## Lymphocyte antigen 6A-2/6E-1 (Ly6a) in Mus musculus

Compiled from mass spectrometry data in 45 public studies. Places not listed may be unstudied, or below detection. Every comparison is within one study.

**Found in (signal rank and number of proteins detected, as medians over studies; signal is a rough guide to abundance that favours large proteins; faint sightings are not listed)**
urine — rank 64 of 610 (4 studies, 17 to 140)
γδT17 cells — rank 300 of 6100 (1 study)
NCU10K cells — rank 350 of 3600 (1 study)
cecal submucosal edema — rank 470 of 2100 (1 study)
calvarial osteoblasts — rank 820 of 4800 (1 study)
intestinal epithelial cells — rank 1600 of 7300 (1 study)
lung — rank 1400 of 6000 (6 studies, 200 to 2700)
glomerulus — rank 1700 of 7400 (2 studies, 1100 to 2300)
sperm — rank 1600 of 3800 (2 studies, 760 to 2400)
kidney — rank 2300 of 6600 (5 studies, 1600 to 3600)
kidney glomerulus — rank 3000 of 8800 (1 study)
subcutaneous white adipose tissue — rank 2600 of 6900 (2 studies, 1100 to 4200)
small cell lung cancer cells — rank 2500 of 5700 (1 study)
3T3-L1 adipocytes — rank 1900 of 3000 (1 study)
right ventricle — rank 2400 of 4900 (1 study)
skeletal muscle — rank 3100 of 7500 (2 studies, 2000 to 4300)
left ventricle — rank 2900 of 4800 (1 study)
cytotoxic T cells — rank 3500 of 6800 (2 studies, 3200 to 3700)
hepatoma cells — rank 4000 of 8600 (1 study)
colon epithelial cells — rank 3800 of 7300 (2 studies)
stomach — rank 4100 of 7700 (1 study)
embryonic fibroblasts — rank 4000 of 6900 (3 studies, 1100 to 4300)
intestine — rank 4400 of 8000 (1 study)

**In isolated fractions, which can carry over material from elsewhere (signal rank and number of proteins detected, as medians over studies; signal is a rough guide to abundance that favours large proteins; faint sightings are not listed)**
TKE2 cells, extracellular vesicles — rank 250 of 1200 (1 study)
bone marrow, membranes — rank 1000 of 8900 (1 study)
small intestinal epithelial cells, membranes — rank 1200 of 6400 (1 study)

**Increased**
3T3-L1 adipocytes differentiated in culture | Lactobacillus reuteri lysate vs untreated, day 2 of differentiation | 3.6× (n=4)
bone marrow-derived macrophages from mice | LPS (24 h) vs untreated, wild type | quantified only in WT LPS 24h (n=3)
bone marrow-derived macrophages from mice | LPS (48 h) vs untreated, wild type | quantified only in WT LPS 48h (n=3)
mouse CD8 T cells activated and expanded in culture for 8 days | SGC-0946 vs DMSO | 1.6× (n=4)
intestinal epithelial cells isolated from the colon of mice | wild-type Citrobacter rodentium infection vs uninfected | 5.6× (n=2)
intestinal epithelial cells isolated from the colon of mice | infection with Citrobacter rodentium lacking Map and EspF vs uninfected | 3.5× (n=2)
kidney of C57BL/6J mice | 4 weeks vs 1 week of age | 1.9× (n=10)
spleen of C57BL/6J mice | 4 weeks vs 1 week of age | 3.5× (n=10)
spleen of C57BL/6J mice | 8 weeks vs 4 weeks of age | 1.5× (n=10)
in vitro-expanded IL-17-producing γδ T cells from mouse lymph nodes | IL-1β and IL-23 (psoriatic) vs IL-7 alone (homeostatic) | 2.7× (n=12)

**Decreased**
kidney of 21-month-old male C57BL/6J mice | young plasma sEV injection vs PBS injection | 1.4× (n=4)
urine of mice | 2 weeks of hormone pellet vs before treatment | 16× (n=8)
urine of mice | 4 weeks of hormone pellet vs before treatment | 9.5× (n=8)

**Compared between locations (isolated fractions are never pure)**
Mus musculus | pDC vs cDC2 | 4.1× higher (n=4)